## Cyp2f2, Cytochrome P450 2F2 in Mus musculus

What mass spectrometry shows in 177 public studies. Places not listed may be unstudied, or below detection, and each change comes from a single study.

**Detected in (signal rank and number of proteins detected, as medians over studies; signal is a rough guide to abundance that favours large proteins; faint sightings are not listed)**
- alveolar type 2 cells; #19 of 3700 (1 study)
- trachea; #12 of 1300 (1 study)
- lung; #160 of 5000 (22 studies, middle half 98 to 230)
- lacrimal gland; #110 of 1500 (1 study)
- liver; #220 of 4400 (96 studies, middle half 140 to 420)
- primary hepatocytes; #240 of 4900 (2 studies, 140 to 340)
- back skin dermis; #180 of 1900 (1 study)
- alveolar macrophages; #280 of 4000 (1 study)
- bronchoalveolar lavage fluid; #150 of 1100 (3 studies, 32 to 530)
- sublingual gland; #300 of 3900 (1 study)
- hepatocytes; #350 of 3900 (5 studies, 120 to 1800)
- lung neutrophils; #350 of 3800 (1 study)
- type II pneumocytes; #230 of 1600 (1 study)
- submandibular gland; #390 of 3900 (1 study)
- saliva; #350 of 2700 (1 study)
- liver-recruited macrophages; #530 of 4600 (1 study)
- ear dermis; #440 of 2000 (1 study)
- cornea; #450 of 1000 (2 studies, 330 to 570)
- subcutaneous white adipose tissue; #1400 of 6100 (3 studies, 1000 to 2700)
- cornea (Mus musculus with Homo sapiens); #530 of 830 (1 study)
- lung tumor; #1400 of 5500 (1 study)
- paw skin; #1700 of 6900 (2 studies, 1600 to 1800)
- liver sinusoidal endothelial cells; #1800 of 6500 (1 study)
- heart left ventricle; #1700 of 5100 (1 study)
- tendon; #1500 of 3600 (1 study)
- stomach; #2300 of 7700 (3 studies, 1800 to 3300)
- 3T3-L1 adipocytes; #1500 of 2200 (1 study)
- mammary xenograft tumor (Homo sapiens with Mus musculus); #3200 of 8100 (1 study)
- skin; #2700 of 5400 (2 studies, 580 to 4800)
- adipose tissue; #3000 of 6500 (1 study)
- subcutaneous adipose tissue; #4100 of 8700 (1 study)
- skin fibroblasts; #3400 of 5400 (1 study)
- sciatic nerve; #3900 of 6700 (2 studies, 3600 to 4200)
- distal colon; #4000 of 6000 (1 study)
- colon; #4500 of 6800 (2 studies, 3200 to 5700)
- pancreas; #5000 of 7900 (1 study)
- visceral adipose tissue; #5500 of 8700 (1 study)
- thoracic aorta; #5400 of 7900 (1 study)

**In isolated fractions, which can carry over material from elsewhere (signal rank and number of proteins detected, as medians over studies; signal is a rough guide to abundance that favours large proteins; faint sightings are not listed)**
- lung, extracellular vesicles; #2 of 2600 (1 study)
- lung, integral membranes; #4 of 2200 (1 study)
- bronchoalveolar lavage fluid, extracellular vesicles; #32 of 280 (2 studies, 6 to 59)
- liver, post-nuclear supernatant; #120 of 3800 (1 study)
- liver, cytoplasm; #250 of 6600 (1 study)
- lung, soluble fraction; #140 of 1900 (1 study)
- primary hepatocytes, insoluble fraction; #150 of 2200 (1 study)
- lung, nuclear extract; #280 of 7400 (1 study)
- liver, membranes; #210 of 3500 (1 study)
- liver, mitochondria; #190 of 1600 (7 studies, 57 to 290)
- liver, ribosomes; #79 of 280 (1 study)
- heart, integral membranes; #160 of 1100 (1 study)
- lung, insoluble fraction; #220 of 2000 (1 study)
- liver, nuclear extract; #530 of 6500 (1 study)
- urinary bladder, integral membranes; #290 of 1800 (1 study)
- adipocytes, extracellular vesicles; #290 of 1800 (1 study)
- liver, extracellular vesicles; #340 of 1400 (1 study)
- liver, nucleus; #480 of 2800 (1 study)
- primary hepatocytes, culture medium; #550 of 2900 (1 study)

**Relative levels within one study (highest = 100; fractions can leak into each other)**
- liver 100, brain 4, kidney 4
- lung 100
- liver 100, brain 11, kidney 9
- lung 100, liver 72, stomach 8, subcutaneous white adipose tissue 3, down to bone marrow 2
- paw skin 100, sciatic nerve 30, dorsal root ganglion 7

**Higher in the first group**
- adenine-induced chronic kidney disease vs control diet, both vehicle-treated — tibial bone marrow of adult male C57BL/6JCrl mice — 2.5x (n=5)
- liver-specific Uox knockout vs control — kidney of mice with hepatocyte-specific Uox deletion and control mice — 1.6x (n=6)
- NPLC0393 vs no NPLC0393, both with CCl4 — liver of male C57BL/6 mice — 2.7x (n=3)
- 4 weeks vs 1 week of age — liver of C57BL/6J mice — 16x (n=10)
- hepatocyte Tsc1 knockout vs wild type — livers of adult female mice after 24 h fasting — 1.8x (n=4)

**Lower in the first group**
- obese vs lean mice, ultracentrifugation-isolated AdEVs — adipocyte-derived extracellular vesicles from epididymal white adipose tissue of male C57BL/6J mice, isolated by ultracentrifugation — 22x (n=4)
- bispecific anti-sclerostin/DKK1 antibody vs vehicle, in chronic kidney disease mice — tibial bone marrow of adult male C57BL/6JCrl mice — 2.4x (n=5)
- diet-induced obesity (high-fat diet) vs normal chow control — brown adipose tissue of adult male C57BL/6J mice — quantified only in chow control (n=6)
- wild-type C. rodentium-attached cells (6 dpi) vs uninfected — EpCAM+ colonic epithelial cells sorted from distal colon of C57BL/6 mice — 1.6x (n=3)
- high-fat diet-induced obesity vs chow-fed control — inguinal white adipose tissue of adult male C57BL/6J mice — 4.7x (n=5)
- wild-type Citrobacter rodentium infection vs uninfected — intestinal epithelial cells isolated from the colon of mice — 4.1x (n=2)
- DEN-induced tumor vs saline-treated liver — mitochondria isolated from liver of adult C3H/HeJ mice — 2.4x (n=8)
- DEN-induced tumor vs nontumor tissue of DEN-treated mice — mitochondria isolated from liver of adult C3H/HeJ mice — 1.7x (n=9)
- Apc/Smad4 intestinal cancer cachexia vs wild-type littermates, females — liver of C57BL/6N-background mice — 1.4x (n=2)
- Apc/Smad4 intestinal cancer cachexia vs wild-type littermates, males — liver of C57BL/6N-background mice — 1.6x (n=2)
- SEKI melanoma xenograft cachexia vs tumour-free controls, males — liver of BALB/c nude mice — 1.6x (n=2)
- CDAHFD vs regular chow — liver of mice — 1.7x (n=6)
- CCl4 vs olive oil control — liver of male C57BL/6 mice — 2.9x (n=3)
- MYC-driven hepatocellular carcinoma (MYC on) vs normal liver (MYC off) — liver of LAP-tTA/tetO-MYC mice — 4.3x (n=9)
- IMT vs vehicle, both on a chow diet — liver tissue of adult male C57BL/6N mice on a chow diet — 1.5x (n=3)
- high-fat diet vs chow diet, both vehicle-treated — liver tissue of adult male C57BL/6N mice on a high-fat diet vs liver tissue of adult male C57BL/6N mice on a chow diet — 2.1x (n=3)
- IMT vs vehicle, both on a high-fat diet — ultrapure mitochondria isolated from liver of adult male C57BL/6N mice on a high-fat diet — 1.8x (n=3)
- advanced NASH (fibrotic) vs normal — liver of mice — 2.3x (n=8)
- high-fat diet vs regular chow diet, 6 months — liver of Ldlr-deficient mice — 1.9x (n=6)
- liver-specific Lonp1 knockout vs wild type — liver of mice — 13x (n=3)
- C26 tumour-bearing cachexia vs PBS control, both vehicle-treated — liver of adult male CD2F1 mice — 2.2x (n=4)
- long-acting glucagon analogue vs vehicle, chow diet — liver of mice — 4.7x (n=4)
- long-acting glucagon analogue vs vehicle, wild type on high-fat diet — liver of mice — 2.5x (n=4)
- LPS vs saline control — lung of adult male C57BL/6 mice — 2x (n=3)
- LPS plus insulin vs saline control — lung of adult male C57BL/6 mice — 1.9x (n=3)
- bleomycin vs saline, in Vcan heterozygous mice — lung tissue of mice — 2.3x (n=3)
- bleomycin (21 days) vs PBS, in wild type — lung of adult C57BL/6J mice — 1.8x (n=3)
- high-fat diet vs control diet — subcutaneous white adipose tissue of adult male C57BL/6 mice — 7.1x (n=6)
- high-fat diet in low responders vs control diet — subcutaneous white adipose tissue of adult male C57BL/6 mice — 7.4x (n=5)

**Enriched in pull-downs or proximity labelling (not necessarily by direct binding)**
- HNF1B pull-down vs IgG control — chromatin immunoprecipitates from formaldehyde-crosslinked kidney of C57BL/6N mice — quantified only in HNF1B (n=4)

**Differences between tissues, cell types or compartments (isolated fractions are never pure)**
- cTECs vs mTECs — Mus musculus — 1.8x lower (n=3)
- kidney vs liver — Mus musculus ribosomes — quantified only in Liver (n=4)
- kidney vs liver, ZT4 — Mus musculus nuclear extract — 25x lower (n=3)
- kidney vs liver, ZT7 — Mus musculus nuclear extract — 12x lower (n=3)
- kidney vs liver, ZT10 — Mus musculus nuclear extract — 6.6x lower (n=3)
- lobule layer 8 vs lobule layer 1 — hepatocytes sorted by CD73 and E-cadherin from mouse liver — 250x higher (n=5)
- liver vs kidney — Mus musculus — 2x higher (n=4)
- liver vs brain — Mus musculus — 25x higher (n=2)
- liver vs brain — Mus musculus — 9.2x higher (n=2)
- lung vs kidney — Mus musculus — quantified only in lung (n=3)
- lung vs liver — Mus musculus membranes — 9.2x higher (n=3)
- telencephalon vs cerebellum — Mus musculus — 1.4x lower (n=4)
- tendon vs central muscle — soleus muscle of mice, dissected into parts — quantified only in tendon (n=4)
- tendon vs muscle-tendon junction — soleus muscle of mice, dissected into parts — quantified only in tendon (n=4)